Title: Cricetulus griseus I79_010782 (40S ribosomal protein S16)

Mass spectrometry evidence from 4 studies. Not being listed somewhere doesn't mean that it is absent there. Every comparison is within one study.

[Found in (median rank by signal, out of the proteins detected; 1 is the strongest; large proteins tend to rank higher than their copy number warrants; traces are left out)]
• CHO-K1GS cells  rank 33 of 4700 (1 study)
• CHO-K1 cells  rank 170 of 4400 (3 studies, 140 to 1600)

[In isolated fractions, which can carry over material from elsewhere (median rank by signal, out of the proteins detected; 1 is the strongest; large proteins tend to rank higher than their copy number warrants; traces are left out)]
• CHO cells, subcellular fractions pooled  rank 130 of 4600 (1 study)